# At5g38020 (At5g38020) in Arabidopsis thaliana [AT5G38020]

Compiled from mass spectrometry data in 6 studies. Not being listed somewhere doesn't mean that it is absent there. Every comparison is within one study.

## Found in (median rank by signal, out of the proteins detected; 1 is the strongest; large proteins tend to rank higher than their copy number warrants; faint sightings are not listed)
root — #2700 of 7100 (4 studies, 460 to 4300)

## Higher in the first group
150 mM NaCl for 2 days vs untreated, in Col-0, in seedlings of Arabidopsis thaliana Col-0: 2x (n=3)
nitrogen starvation vs control with nitrogen, in Arabidopsis thaliana Col-0 plants: 25x (n=4)
nitrogen starvation vs control with nitrogen, in atg5 knockout, in Arabidopsis thaliana plants: 24x (n=4)
nitrogen starvation vs control with nitrogen, in atg7 knockout, in Arabidopsis thaliana plants: 40x (n=4)
nitrogen starvation vs control with nitrogen, in atg8 nine-gene mutant, in Arabidopsis thaliana plants: 34x (n=4)

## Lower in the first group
10 mM KNO3 vs 1 mM KNO3, in nlp7 mutant, in roots of 11-day-old Arabidopsis thaliana seedlings: 3.7x (n=4)
carbon starvation vs control with carbon, in Arabidopsis thaliana Col-0 plants: quantified only in control (n=4)
carbon starvation vs control with carbon, in atg7 knockout, in Arabidopsis thaliana plants: quantified only in atg7 control (n=4)